TG 18:1_18:1_24:1

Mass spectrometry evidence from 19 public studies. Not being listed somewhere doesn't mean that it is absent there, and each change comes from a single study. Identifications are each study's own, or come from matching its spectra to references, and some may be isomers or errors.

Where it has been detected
* liver (Mus musculus) | 3 studies
* right ventricle (Ovis aries) | 2 studies
* Angus cells (Canis lupus familiaris) | 1 study
* C2 cells (Canis lupus familiaris) | 1 study
* CMT12 cells (Canis lupus familiaris) | 1 study
* CMT27 cells (Canis lupus familiaris) | 1 study
* D17 cells (Canis lupus familiaris) | 1 study
* Gracie cells (Canis lupus familiaris) | 1 study
* Tyler1 cells (Canis lupus familiaris) | 1 study
* skeletal muscle (Danio rerio) | 1 study
* blood plasma (Homo sapiens) | 1 study
* bone (Homo sapiens) | 1 study
* superior frontal grey matter (Homo sapiens) | 1 study
* superior frontal white matter (Homo sapiens) | 1 study
* superior parietal grey matter (Homo sapiens) | 1 study
* superior parietal white matter (Homo sapiens) | 1 study
* A375 cells (Homo sapiens) | 1 study
* HCT116 spheroids (Homo sapiens) | 1 study
* HT-29 spheroids (Homo sapiens) | 1 study
* MIA PaCa-2 cells (Homo sapiens) | 1 study
* PANC-1 cells (Homo sapiens) | 1 study
* brown adipose tissue (Mus musculus) | 1 study
* skeletal muscle (Mus musculus) | 1 study
* adipose tissue (Mus musculus) | 1 study
* CD8+ T cells (Mus musculus) | 1 study
* bone marrow-derived macrophages (Mus musculus) | 1 study
* blood plasma (Rattus norvegicus) | 1 study

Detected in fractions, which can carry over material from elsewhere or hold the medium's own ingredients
* skeletal muscle, mitochondria (Mus musculus) | 1 study

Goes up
* after meal vs before meal, control low-fat diet, in blood plasma of rats fed a low-fat control diet: 2.7-fold (n=10)
* after meal vs before meal, high-fat diet, in blood plasma of rats fed a high-fat diet: 1.8-fold (n=10)
* LPS plus IFNγ vs untreated, in bone marrow-derived macrophages from mice: 18-fold (n=4)
* phosphoethanolamine (3 days) vs control medium, in activated OT-I CD8+ T cells from mice expanded in culture: 2.3-fold (n=5)
* phosphoethanolamine (5 days) vs control medium, in activated OT-I CD8+ T cells from mice expanded in culture: 2.5-fold (n=5)
* hepatocyte-specific Fitm2 knockout vs floxed control, in liver of chow-fed mice: 3.7-fold (n=5)
* 3 days after induction of differentiation vs preadipocytes, in primary human subcutaneous white preadipocytes expanded in culture and differentiated into adipocytes: 5.2-fold (n=3)

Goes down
* Fads2 knockout vs wild type, in liver of 8-10 week old male C57BL/6J mice: 2.3-fold (n=3)